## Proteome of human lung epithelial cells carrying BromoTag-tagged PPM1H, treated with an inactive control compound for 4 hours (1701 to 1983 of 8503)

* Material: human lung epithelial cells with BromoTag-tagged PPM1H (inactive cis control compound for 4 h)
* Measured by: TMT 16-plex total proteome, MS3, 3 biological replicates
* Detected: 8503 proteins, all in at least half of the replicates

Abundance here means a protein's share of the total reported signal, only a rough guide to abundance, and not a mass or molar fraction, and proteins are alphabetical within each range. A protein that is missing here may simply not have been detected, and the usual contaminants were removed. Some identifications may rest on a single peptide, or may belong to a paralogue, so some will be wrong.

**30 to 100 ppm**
* AASDHPPT, L-aminoadipate-semialdehyde dehydrogenase-phosphopantetheinyl transferase [Q9NRN7]
* ABCC3, ATP-binding cassette sub-family C member 3 [O15438]
* ABHD10, Palmitoyl-protein thioesterase ABHD10, mitochondrial [Q9NUJ1]
* ABHD14B, Putative protein-lysine deacylase ABHD14B [Q96IU4]
* ACACA, Acetyl-CoA carboxylase 1 [Q13085]
* ACTL6A, Actin-like protein 6A [O96019]
* ADAM10, Disintegrin and metalloproteinase domain-containing protein 10 [O14672]
* ADSL, Adenylosuccinate lyase [P30566]
* AFG3L2, Mitochondrial inner membrane m-AAA protease component AFG3L2 [Q9Y4W6]
* AK4, Adenylate kinase 4, mitochondrial [P27144]
* AKAP12, A-kinase anchor protein 12 [Q02952]
* ALDH16A1, Aldehyde dehydrogenase family 16 member A1 [Q8IZ83]
* ALDH1L2, Mitochondrial 10-formyltetrahydrofolate dehydrogenase [Q3SY69]
* ALG1, Chitobiosyldiphosphodolichol beta-mannosyltransferase [Q9BT22]
* AP2S1, AP-2 complex subunit sigma [P53680]
* AP3B1, AP-3 complex subunit beta-1 [O00203]
* ARGLU1, Arginine and glutamate-rich protein 1 [Q9NWB6]
* ARHGAP18, Rho GTPase-activating protein 18 [Q8N392]
* ARL1, ADP-ribosylation factor-like protein 1 [P40616]
* ARMT1, Damage-control phosphatase ARMT1 [Q9H993]
* ARPC1A, Actin-related protein 2/3 complex subunit 1A [Q92747]
* ATAD1, Outer mitochondrial transmembrane helix translocase [Q8NBU5]
* ATG3, Ubiquitin-like-conjugating enzyme ATG3 [Q9NT62]
* ATP6V0D1, V-type proton ATPase subunit d 1 [P61421]
* ATXN10, Ataxin-10 [Q9UBB4]
* BPHL, Serine hydrolase BPHL [Q86WA6]
* BPNT2, Golgi-resident adenosine 3',5'-bisphosphate 3'-phosphatase [Q9NX62]
* C19orf53, Leydig cell tumor 10 kDa protein homolog [Q9UNZ5]
* CAB39, Calcium-binding protein 39 [Q9Y376]
* CCAR1, Cell division cycle and apoptosis regulator protein 1 [Q8IX12]
* CD9, CD9 antigen [P21926]
* CDC73, Parafibromin [Q6P1J9]
* CEBPZ, CCAAT/enhancer-binding protein zeta [Q03701]
* CENPV, Centromere protein V [Q7Z7K6]
* CFAP20, Cilia- and flagella-associated protein 20 [Q9Y6A4]
* CHMP1B, Charged multivesicular body protein 1b [Q7LBR1]
* CHP1, Calcineurin B homologous protein 1 [Q99653]
* CIAO1, Probable cytosolic iron-sulfur protein assembly protein CIAO1 [O76071]
* CIAPIN1, Anamorsin [Q6FI81]
* CKMT1A, Creatine kinase U-type, mitochondrial [P12532]
* CKS1B, Cyclin-dependent kinases regulatory subunit 1 [P61024]
* CMAS, N-acylneuraminate cytidylyltransferase [Q8NFW8]
* COPS3, COP9 signalosome complex subunit 3 [Q9UNS2]
* COPS8, COP9 signalosome complex subunit 8 [Q99627]
* CPSF3, Cleavage and polyadenylation specificity factor subunit 3 [Q9UKF6]
* CPT1A, Carnitine O-palmitoyltransferase 1, liver isoform [P50416]
* CSNK1A1, Casein kinase I isoform alpha [P48729]
* CSTF1, Cleavage stimulation factor subunit 1 [Q05048]
* CSTF2, Cleavage stimulation factor subunit 2 [P33240]
* CTSS, Cathepsin S [P25774]
* CUL4A, Cullin-4A [Q13619]
* DAP3, Small ribosomal subunit protein mS29 [P51398]
* DCP1A, mRNA-decapping enzyme 1A [Q9NPI6]
* DCTN3, Dynactin subunit 3 [O75935]
* DCUN1D4, DCN1-like protein 4 [Q92564]
* DDX39A, ATP-dependent RNA helicase DDX39A [O00148]
* DDX47, Probable ATP-dependent RNA helicase DDX47 [Q9H0S4]
* DDX54, ATP-dependent RNA helicase DDX54 [Q8TDD1]
* DERA, Deoxyribose-phosphate aldolase [Q9Y315]
* DKK1, Dickkopf-related protein 1 [O94907]
* DNAAF5, Dynein axonemal assembly factor 5 [Q86Y56]
* DNAJA3, DnaJ homolog subfamily A member 3, mitochondrial [Q96EY1]
* DNAJC3, DnaJ homolog subfamily C member 3 [Q13217]
* DNPH1, 5-hydroxymethyl-dUMP N-hydrolase [O43598]
* DPM1, Dolichol-phosphate mannosyltransferase subunit 1 [O60762]
* DPP9, Dipeptidyl peptidase 9 [Q86TI2]
* EARS2, Nondiscriminating glutamyl-tRNA synthetase EARS2, mitochondrial [Q5JPH6]
* EIF4A2, Eukaryotic initiation factor 4A-II [Q14240]
* EIF4E2, Eukaryotic translation initiation factor 4E type 2 [O60573]
* EMC1, ER membrane protein complex subunit 1 [Q8N766]
* EMC3, ER membrane protein complex subunit 3 [Q9P0I2]
* ENAH, Protein enabled homolog [Q8N8S7]
* ENSA, Alpha-endosulfine [O43768]
* EPCAM, Epithelial cell adhesion molecule [P16422]
* EPDR1, Mammalian ependymin-related protein 1 [Q9UM22]
* EPHA2, Ephrin type-A receptor 2 [P29317]
* ERLIN2, Erlin-2 [O94905]
* ERMP1, Endoplasmic reticulum metallopeptidase 1 [Q7Z2K6]
* EXOSC1, Exosome complex component CSL4 [Q9Y3B2]
* EXOSC10, Exosome complex component 10 [Q01780]
* EXOSC7, Exosome complex component RRP42 [Q15024]
* FBLL1, RNA 2'-O-methyltransferase FBLL1 [A6NHQ2]
* FKBP2, Peptidyl-prolyl cis-trans isomerase FKBP2 [P26885]
* FKBP9, Peptidyl-prolyl cis-trans isomerase FKBP9 [O95302]
* FNBP1L, Formin-binding protein 1-like [Q5T0N5]
* FTSJ3, pre-rRNA 2'-O-ribose RNA methyltransferase FTSJ3 [Q8IY81]
* GAA, Lysosomal alpha-glucosidase [P10253]
* GALK1, Galactokinase [P51570]
* GALM, Galactose mutarotase [Q96C23]
* GALNT7, N-acetylgalactosaminyltransferase 7 [Q86SF2]
* GCA, Grancalcin [P28676]
* GLRX5, Glutaredoxin-related protein 5, mitochondrial [Q86SX6]
* GMPPB, Mannose-1-phosphate guanylyltransferase catalytic subunit beta [Q9Y5P6]
* GNL3L, Guanine nucleotide-binding protein-like 3-like protein [Q9NVN8]
* GOLGB1, Golgin subfamily B member 1 [Q14789]
* GSPT2, Eukaryotic peptide chain release factor GTP-binding subunit ERF3B [Q8IYD1]
* GTF2F1, General transcription factor IIF subunit 1 [P35269]
* GTF2F2, General transcription factor IIF subunit 2 [P13984]
* GYG1, Glycogenin-1 [P46976]
* HAGH, Hydroxyacylglutathione hydrolase, mitochondrial [Q16775]
* HDHD5, Haloacid dehalogenase-like hydrolase domain-containing 5 [Q9BXW7]
* HEBP1, Heme-binding protein 1 [Q9NRV9]
* HERC4, Probable E3 ubiquitin-protein ligase HERC4 [Q5GLZ8]
* HIBCH, 3-hydroxyisobutyryl-CoA hydrolase, mitochondrial [Q6NVY1]
* IAH1, Isoamyl acetate-hydrolyzing esterase 1 homolog [Q2TAA2]
* IMPA1, Inositol monophosphatase 1 [P29218]
* INF2, Inverted formin-2 [Q27J81]
* IPO9, Importin-9 [Q96P70]
* IST1, IST1 homolog [P53990]
* ITGB4, Integrin beta-4 [P16144]
* KIF2A, Kinesin-like protein KIF2A [O00139]
* KLC1, Kinesin light chain 1 [Q07866]
* KNTC1, Kinetochore-associated protein 1 [P50748]
* LIN7C, Protein lin-7 homolog C [Q9NUP9]
* LRPAP1, Alpha-2-macroglobulin receptor-associated protein [P30533]
* LSR, Lipolysis-stimulated lipoprotein receptor [Q86X29]
* LYPLA2, Acyl-protein thioesterase 2 [O95372]
* MAD2L1, Mitotic spindle assembly checkpoint protein MAD2A [Q13257]
* MAIP1, m-AAA protease-interacting protein 1, mitochondrial [Q8WWC4]
* MAPKAPK5, MAP kinase-activated protein kinase 5 [Q8IW41]
* MARCKSL1, MARCKS-related protein [P49006]
* MARK2, Serine/threonine-protein kinase MARK2 [Q7KZI7]
* MAVS, Mitochondrial antiviral-signaling protein [Q7Z434]
* MCCC2, Methylcrotonoyl-CoA carboxylase beta chain, mitochondrial [Q9HCC0]
* MED18, Mediator of RNA polymerase II transcription subunit 18 [Q9BUE0]
* METAP1, Methionine aminopeptidase 1 [P53582]
* MFF, Mitochondrial fission factor [Q9GZY8]
* MIX23, Protein MIX23 [Q4VC31]
* MOGS, Mannosyl-oligosaccharide glucosidase [Q13724]
* MPHOSPH10, U3 small nucleolar ribonucleoprotein protein MPP10 [O00566]
* MPRIP, Myosin phosphatase Rho-interacting protein [Q6WCQ1]
* MRE11, Double-strand break repair protein MRE11 [P49959]
* MRPL1, Large ribosomal subunit protein uL1m [Q9BYD6]
* MRPL27, Large ribosomal subunit protein bL27m [Q9P0M9]
* MRPL28, Large ribosomal subunit protein bL28m [Q13084]
* MRPL37, Large ribosomal subunit protein mL37 [Q9BZE1]
* MRPL53, Large ribosomal subunit protein mL53 [Q96EL3]
* MRPL9, Large ribosomal subunit protein bL9m [Q9BYD2]
* MRPS25, Small ribosomal subunit protein mS25 [P82663]
* MRPS31, Small ribosomal subunit protein mS31 [Q92665]
* MRPS5, Small ribosomal subunit protein uS5m [P82675]
* MRPS6, Small ribosomal subunit protein bS6m [P82932]
* MRPS7, Small ribosomal subunit protein uS7m [Q9Y2R9]
* MTHFD1L, Monofunctional C1-tetrahydrofolate synthase, mitochondrial [Q6UB35]
* MTREX, Exosome RNA helicase MTR4 [P42285]
* MYADM, Myeloid-associated differentiation marker [Q96S97]
* NCKAP1, Nck-associated protein 1 [Q9Y2A7]
* NCSTN, Nicastrin [Q92542]
* NDUFA10, NADH dehydrogenase [ubiquinone] 1 alpha subcomplex subunit 10, mitochondrial [O95299]
* NDUFA12, NADH dehydrogenase [ubiquinone] 1 alpha subcomplex subunit 12 [Q9UI09]
* NDUFA2, NADH dehydrogenase [ubiquinone] 1 alpha subcomplex subunit 2 [O43678]
* NDUFA5, NADH dehydrogenase [ubiquinone] 1 alpha subcomplex subunit 5 [Q16718]
* NDUFA6, NADH dehydrogenase [ubiquinone] 1 alpha subcomplex subunit 6 [P56556]
* NDUFAF4, NADH dehydrogenase [ubiquinone] 1 alpha subcomplex assembly factor 4 [Q9P032]
* NDUFB11, NADH dehydrogenase [ubiquinone] 1 beta subcomplex subunit 11, mitochondrial [Q9NX14]
* NDUFB3, NADH dehydrogenase [ubiquinone] 1 beta subcomplex subunit 3 [O43676]
* NDUFB6, NADH dehydrogenase [ubiquinone] 1 beta subcomplex subunit 6 [O95139]
* NDUFS4, NADH dehydrogenase [ubiquinone] iron-sulfur protein 4, mitochondrial [O43181]
* NECTIN2, Nectin-2 [Q92692]
* NEDD4L, E3 ubiquitin-protein ligase NEDD4-like [Q96PU5]
* NIPSNAP1, Protein NipSnap homolog 1 [Q9BPW8]
* NNT, NAD(P) transhydrogenase, mitochondrial [Q13423]
* NPLOC4, Nuclear protein localization protein 4 homolog [Q8TAT6]
* NRAS, GTPase NRas [P01111]
* NT5C, 5'(3')-deoxyribonucleotidase, cytosolic type [Q8TCD5]
* NT5C2, Cytosolic purine 5'-nucleotidase [P49902]
* NT5DC1, 5'-nucleotidase domain-containing protein 1 [Q5TFE4]
* NUP43, Nucleoporin Nup43 [Q8NFH3]
* NUP98, Nuclear pore complex protein Nup98-Nup96 [P52948]
* OPA1, Dynamin-like GTPase OPA1, mitochondrial [O60313]
* OXSR1, Serine/threonine-protein kinase OSR1 [O95747]
* PAK2, Serine/threonine-protein kinase PAK 2 [Q13177]
* PAK4, Serine/threonine-protein kinase PAK 4 [O96013]
* PAPSS2, Bifunctional 3'-phosphoadenosine 5'-phosphosulfate synthase 2 [O95340]
* PARP4, Protein mono-ADP-ribosyltransferase PARP4 [Q9UKK3]
* PBDC1, Protein PBDC1 [Q9BVG4]
* PCLAF, PCNA-associated factor [Q15004]
* PDXDC1, Pyridoxal-dependent decarboxylase domain-containing protein 1 [Q6P996]
* PECR, Peroxisomal trans-2-enoyl-CoA reductase [Q9BY49]
* PFKL, ATP-dependent 6-phosphofructokinase, liver type [P17858]
* PIN4, Peptidyl-prolyl cis-trans isomerase NIMA-interacting 4 [Q9Y237]
* PPM1B, Protein phosphatase 1B [O75688]
* PPP6C, Serine/threonine-protein phosphatase 6 catalytic subunit [O00743]
* PRC1, Protein regulator of cytokinesis 1 [O43663]
* PRKCA, Protein kinase C alpha type [P17252]
* PRMT3, Protein arginine N-methyltransferase 3 [O60678]
* PROCR, Endothelial protein C receptor [Q9UNN8]
* PRPSAP1, Phosphoribosyl pyrophosphate synthase-associated protein 1 [Q14558]
* PRPSAP2, Phosphoribosyl pyrophosphate synthase-associated protein 2 [O60256]
* PSMB2, Proteasome subunit beta type-2 [P49721]
* PSMD10, 26S proteasome non-ATPase regulatory subunit 10 [O75832]
* PSMF1, Proteasome inhibitor PI31 subunit [Q92530]
* PURA, Transcriptional activator protein Pur-alpha [Q00577]
* PUS1, Pseudouridylate synthase 1 homolog [Q9Y606]
* PYCR1, Pyrroline-5-carboxylate reductase 1, mitochondrial [P32322]
* PYM1, Partner of Y14 and mago [Q9BRP8]
* RAB1B, Ras-related protein Rab-1B [Q9H0U4]
* RAB5A, Ras-related protein Rab-5A [P20339]
* RAD50, DNA repair protein RAD50 [Q92878]
* RAE1, mRNA export factor RAE1 [P78406]
* RBM17, Splicing factor 45 [Q96I25]
* RBM28, RNA-binding protein 28 [Q9NW13]
* RBSN, Rabenosyn-5 [Q9H1K0]
* RCL1, RNA 3'-terminal phosphate cyclase-like protein [Q9Y2P8]
* RCOR1, REST corepressor 1 [Q9UKL0]
* RER1, Protein RER1 [O15258]
* REXO2, Oligoribonuclease, mitochondrial [Q9Y3B8]
* RFC4, Replication factor C subunit 4 [P35249]
* RHOG, Rho-related GTP-binding protein RhoG [P84095]
* ROCK1, Rho-associated protein kinase 1 [Q13464]
* ROCK2, Rho-associated protein kinase 2 [O75116]
* RPAP3, RNA polymerase II-associated protein 3 [Q9H6T3]
* RPL22L1, Ribosomal protein eL22-like [Q6P5R6]
* RPL7L1, Ribosomal protein uL30-like [Q6DKI1]
* RPRD1B, Regulation of nuclear pre-mRNA domain-containing protein 1B [Q9NQG5]
* RPS27L, Ribosomal protein eS27-like [Q71UM5]
* RRP1, Ribosomal RNA processing protein 1 homolog A [P56182]
* RRP15, RRP15-like protein [Q9Y3B9]
* SARS2, Serine--tRNA ligase, mitochondrial [Q9NP81]
* SART3, Spliceosome associated factor 3, U4/U6 recycling protein [Q15020]
* SCO1, Protein SCO1 homolog, mitochondrial [O75880]
* SDC1, Syndecan-1 [P18827]
* SDF4, 45 kDa calcium-binding protein [Q9BRK5]
* SEC23B, Protein transport protein Sec23B [Q15437]
* SEC61B, Protein transport protein Sec61 subunit beta [P60468]
* SEPTIN10, Septin-10 [Q9P0V9]
* SGTA, Small glutamine-rich tetratricopeptide repeat-containing protein alpha [O43765]
* SH3BGRL3, SH3 domain-binding glutamic acid-rich-like protein 3 [Q9H299]
* SH3KBP1, SH3 domain-containing kinase-binding protein 1 [Q96B97]
* SHMT1, Serine hydroxymethyltransferase, cytosolic [P34896]
* SLC27A2, Long-chain fatty acid transport protein 2 [O14975]
* SMC4, Structural maintenance of chromosomes protein 4 [Q9NTJ3]
* SNRNP40, U5 small nuclear ribonucleoprotein 40 kDa protein [Q96DI7]
* SNX2, Sorting nexin-2 [O60749]
* SPINT2, Kunitz-type protease inhibitor 2 [O43291]
* SRPK1, SRSF protein kinase 1 [Q96SB4]
* STAT3, Signal transducer and activator of transcription 3 [P40763]
* STAU1, Double-stranded RNA-binding protein Staufen homolog 1 [O95793]
* STK38L, Serine/threonine-protein kinase 38-like [Q9Y2H1]
* TBC1D17, TBC1 domain family member 17 [Q9HA65]
* TBC1D5, TBC1 domain family member 5 [Q92609]
* TBCE, Tubulin-specific chaperone E [Q15813]
* THOP1, Thimet oligopeptidase [P52888]
* TMED3, Transmembrane emp24 domain-containing protein 3 [Q9Y3Q3]
* TMX3, Protein disulfide-isomerase TMX3 [Q96JJ7]
* TP53BP1, TP53-binding protein 1 [Q12888]
* TRA2A, Transformer-2 protein homolog alpha [Q13595]
* TRIM33, E3 ubiquitin-protein ligase TRIM33 [Q9UPN9]
* TRIP10, Cdc42-interacting protein 4 [Q15642]
* TRIP13, Pachytene checkpoint protein 2 homolog [Q15645]
* TRMT6, tRNA (adenine(58)-N(1))-methyltransferase non-catalytic subunit TRM6 [Q9UJA5]
* TSG101, Tumor susceptibility gene 101 protein [Q99816]
* TTC1, Tetratricopeptide repeat protein 1 [Q99614]
* TTC5, Tetratricopeptide repeat protein 5 [Q8N0Z6]
* TUBB2A, Tubulin beta-2A chain [Q13885]
* TUBB6, Tubulin beta-6 chain [Q9BUF5]
* TYMS, Thymidylate synthase [P04818]
* U2SURP, U2 snRNP-associated SURP motif-containing protein [O15042]
* UBAP2L, Ubiquitin-associated protein 2-like [Q14157]
* UBE2E2, Ubiquitin-conjugating enzyme E2 E2 [Q96LR5]
* UBE2Z, Ubiquitin-conjugating enzyme E2 Z [Q9H832]
* UBL4A, Ubiquitin-like protein 4A [P11441]
* UBR4, E3 ubiquitin-protein ligase UBR4 [Q5T4S7]
* UCK2, Uridine-cytidine kinase 2 [Q9BZX2]
* UPF1, Regulator of nonsense transcripts 1 [Q92900]
* USP10, Ubiquitin carboxyl-terminal hydrolase 10 [Q14694]
* UTP11, Probable U3 small nucleolar RNA-associated protein 11 [Q9Y3A2]
* VAPB, Vesicle-associated membrane protein-associated protein B/C [O95292]
* VBP1, Prefoldin subunit 3 [P61758]
* VMA12, Vacuolar ATPase assembly protein VMA12 [Q8N511]
* VPS4B, Vacuolar protein sorting-associated protein 4B [O75351]
* VTA1, Vacuolar protein sorting-associated protein VTA1 homolog [Q9NP79]
* WDR3, WD repeat-containing protein 3 [Q9UNX4]
* WDR43, WD repeat-containing protein 43 [Q15061]
* XPNPEP1, Xaa-Pro aminopeptidase 1 [Q9NQW7]
* XPO7, Exportin-7 [Q9UIA9]
* XPOT, Exportin-T [O43592]
* YKT6, Synaptobrevin homolog YKT6 [O15498]
* YTHDC2, 3'-5' RNA helicase YTHDC2 [Q9H6S0]
* YTHDF3, YTH domain-containing family protein 3 [Q7Z739]
* YY1, Transcriptional repressor protein YY1 [P25490]
* ZC3HAV1, Zinc finger CCCH-type antiviral protein 1 [Q7Z2W4]
* ZYX, Zyxin [Q15942]